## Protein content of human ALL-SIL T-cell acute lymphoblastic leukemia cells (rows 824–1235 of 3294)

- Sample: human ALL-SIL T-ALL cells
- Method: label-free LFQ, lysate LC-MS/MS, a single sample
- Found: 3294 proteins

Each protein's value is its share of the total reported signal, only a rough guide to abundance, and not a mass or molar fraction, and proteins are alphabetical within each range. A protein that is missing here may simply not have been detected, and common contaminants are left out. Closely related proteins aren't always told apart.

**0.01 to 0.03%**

- ABCF1
- ACADM
- ACP1
- ADD1
- ADK
- ADSL
- AGPS
- ANXA4
- APRT
- ARHGAP1
- ARHGEF2
- ARHGEF6
- ARPC3
- ARRB1
- ASF1A
- ATAD2
- ATAD3A/ATAD3C
- ATP1B3
- ATP2A2/ATP2A1
- ATP2A3
- ATP5F1D
- ATP5PF
- ATP6V1B2/ATP6V1B1
- ATXN10
- B2M
- BACC1
- BAG2
- BAG6
- BAZ1B
- BCAP31
- BCL11B
- BTF3L4
- CAPNS1/CAPNS2
- CASP3
- CBFB
- CD3E
- CD7
- CDK2
- CELF2
- CHCHD3
- CLTA
- CMPK1
- CNOT1
- CNPY2
- COMT
- COPE
- COPS4
- COPS6
- CORO7/PAM16
- COX17
- COX5B
- COX6B1
- CRKL
- CTBP1
- CYB5R3
- DCTN1
- DCTPP1
- DDOST
- DDX19A/DDX19B/DDX25
- DDX23
- DKC1
- DLAT
- DLD
- DLST
- DNAJC8
- DNM1L
- DNM2
- DYNC1LI1
- DYNLL1
- ECHS1
- EDC4
- EDF1
- EFHD2/EFHD1
- EHD1
- EIF1
- EIF2A
- EIF3H
- EIF3J
- EIF5
- ELMO1
- ENO2
- ERAP1
- ERP44
- ESYT1
- ETF1
- ETFB
- ETHE1
- FAM98B
- FARSA
- FDFT1
- G3BP2
- GALK1
- GALNT2
- GAR1
- GATAD2B
- GATD3
- GFPT1
- GFUS
- GLRX
- GLRX3
- GLUL
- GNB2
- GRAP2
- GRHPR
- GRPEL1
- GRSF1
- GSS
- GSTM1/GSTM4
- HADHB
- HARS1
- HDAC2
- HMGB3
- HMGN2/HMGN3
- HMGN5
- HNRNPH2
- IL16
- ITGB1
- ITPA
- JPT2
- KIF11
- KPNA4
- KTN1/MARF1
- L1TD1
- LEF1/TCF7L2
- LONP1
- LRRC47
- LRRFIP1
- LSM6
- LUC7L3
- MANF
- MAP1A
- MAP2K1
- MAPK14
- MBNL1
- MCMBP
- ME2
- METAP1
- MSI2
- MTAP
- MTREX
- NAA10/NAA11
- NAMPT
- NANS
- NAT10
- NCAPH
- NDUFAB1
- NEDD4
- NIPSNAP1
- NOLC1
- NSF
- NSFL1C
- NSUN2
- NUCB2
- NUP153
- NUP155
- OGT
- OXSR1
- PABPC4/PABPC4L
- PACSIN2
- PBK
- PCK2/PCK1
- PCM1
- PCNP
- PDCD4
- PDCD6
- PEPD
- PGM1
- PHPT1
- PLCG1
- PLPBP
- PMPCA
- POLR2A
- POLR2B
- PPA2
- PPIL1
- PPP1CB
- PPP2R2A/PPP2R2C/PPP2R2B
- PPP6C
- PRDX5
- PRPF4
- PRPF40A/PRPF40B
- PRPF6
- PSMA2
- PSMB7
- PSMD10
- PSMD12
- PSMD14
- PTPN6
- RAB2A
- RAB5C
- RAB6A/RAB6B/RAB6C
- RAD21/RAD21L1
- RAVER1
- RBM12
- RBM4
- RFC2
- RFC3
- RFC4
- RNASEH2A
- RNASEH2C
- RNPS1
- RPA2
- RPA3
- RPL28
- RPL36A/RPL36AL
- RPL39P5/RPL39
- RPLP1
- RPS23
- RRBP1/NIN
- RRM2/RRM2B
- RTRAF
- SASH3
- SEC16A
- SEC24C
- SF3A2
- SF3B5
- SF3B6
- SHMT1
- SKIC8
- SLC25A6
- SLIRP
- SMARCE1
- SMS
- SNRPA
- SNRPA1
- SNRPE
- SNX3
- SON
- SRM
- SRP68
- SRPK1/SRPK3
- SRSF11
- SRSF5
- STAG2/STAG3
- STAT3
- SUMO1
- TAF15
- TBCB
- TBL1XR1
- TCERG1
- TFG
- TIAL1
- TMED10
- TOMM40
- TOMM70
- TRAP1
- TSN
- TXNDC17
- UBA6
- UBE2D3
- UBE2K
- UBE2M
- UBE2O
- UBQLN1
- UBR4
- UBR7
- UGGT1/UGGT2
- UNG
- UQCRB
- VAPA
- VPS4B
- WDHD1
- WDR5
- WDR77
- XPNPEP1
- XPO5
- XPO7
- XPOT
- YLPM1
- YTHDF2
- ZC3HAV1
- ZC3HAV1L
- ZNF207
- ZNF326

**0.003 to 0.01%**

- ABCD3
- ABHD10
- ABHD14B
- ADAM10
- ADD3
- AIMP2
- ANXA2/ANXA2P2
- AP1B1
- AP2A1
- AP2A2
- ARF4
- ARF6
- ATP2B4
- BCAT1
- BCCIP
- BID
- BPNT1
- CD2AP
- CHMP4B
- COPS2
- COPS3
- COPZ1
- COX6C
- CPSF3
- CSTF1
- CTNNBL1
- CYB5B
- CZIB
- DDX18
- DNAJA2
- DNAJC7
- DNPH1
- DPP4
- DTYMK
- DYNLRB1/DYNLRB2
- ECPAS
- ENSA
- EPB41
- FHL1
- FIP1L1
- GDI1
- GET3
- GLS
- GNAI3/GNAO1/GNAT1/…
- GOT1
- GPX4
- GRWD1
- H1-4/H1-1/H1-6
- HDGFL2
- HLA-B
- HMGN1
- HSDL2
- HSPBP1
- IARS2
- IDH1
- IRF2BP2
- KLC1
- LANCL1
- LARP1/LARP1B
- LBR
- LSM14A
- LSM4
- LSM8
- MCTS1
- MOB1A
- MOV10
- MPP1
- MRPL12
- MRTO4
- MTA1
- NAA50
- NCAPG
- NDUFA8
- NDUFS1
- NHP2
- NRDC
- NUDCD1
- NUP205
- NUP214
- NUP50
- NUP54
- NUP98
- OSBP/OSBP2
- OSTF1
- PAFAH1B2
- PCLAF
- PDAP1
- PDS5B
- PFDN2
- PFDN5
- PGAM5
- PLEC
- PLRG1
- PM20D2
- PMPCB
- POLD1
- PPID
- PPIF
- PPP1R12A/PPP1R12B
- PPP6R3
- PRP4K
- PRPF31
- PRPS1
- PSMB6
- PSMB9
- PSMD8
- RCN2
- RPL29
- RPL34
- RPRD1B
- SART1
- SCCPDH
- SEC22B
- SEPHS1
- SF3B4
- SFXN1
- SH3KBP1
- SLC25A11
- SMAP
- SMCHD1
- STOML2
- SUPT6H
- TFAM
- THOP1
- TK1
- TNPO3
- TXNDC12
- UBA3
- UBE2C
- UBE2L6
- UBQLN4
- UNC13D
- UQCRH
- USP11
- USP9X/USP9Y
- VRK1
- VTA1
- WDR12